Title: N-Formylphenylalanine

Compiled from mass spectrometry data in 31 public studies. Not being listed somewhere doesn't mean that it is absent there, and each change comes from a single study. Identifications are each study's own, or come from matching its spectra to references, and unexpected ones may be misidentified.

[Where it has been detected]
blood plasma (Homo sapiens); 9 studies
cecal contents (Mus musculus); 3 studies
blood plasma (Mus musculus); 3 studies
skeletal muscle (Bos taurus); 2 studies
blood serum (Homo sapiens); 2 studies
feces (Homo sapiens); 2 studies
blood serum (Mus musculus); 2 studies
colon contents (Mus musculus); 2 studies
blood serum (Homo sapiens with Plasmodium falciparum); 1 study
liver (Homo sapiens); 1 study
fallopian tube epithelial cells (Homo sapiens); 1 study
ovarian cancer cells (Homo sapiens); 1 study
cecal contents (Mus musculus with Clostridioides difficile); 1 study
lung (Mus musculus); 1 study
feces (Mus musculus); 1 study
blood plasma (Mus musculus with Plasmodium chabaudi); 1 study
cecum (Mus musculus with Escherichia coli); 1 study
cecum (Mus musculus); 1 study
heart (Mus musculus); 1 study
colon mucosa (Mus musculus); 1 study
stomach contents (Mus musculus); 1 study
proximal small intestine contents (Mus musculus); 1 study
mid small intestine contents (Mus musculus); 1 study
distal small intestine contents (Mus musculus); 1 study
gastrocnemius muscle (Mus musculus); 1 study
rumen fluid (Ovis aries); 1 study
hippocampus (Rattus norvegicus); 1 study
right ventricle (Rattus norvegicus); 1 study
feces (microbial community with Homo sapiens); 1 study

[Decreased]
cecal content of cefoperazone-treated adult C57BL/6 mice; 30 h after C. difficile challenge vs before challenge: 2.1× (n=7)
luminal contents of the colon of C57BL/6 mice; amoxicillin vs vehicle: 2.1× (n=5)
longissimus dorsi muscle (ribeye) of Black Angus cattle; grass-fed (pasture-finished) vs grain-fed: 3.9× (n=8)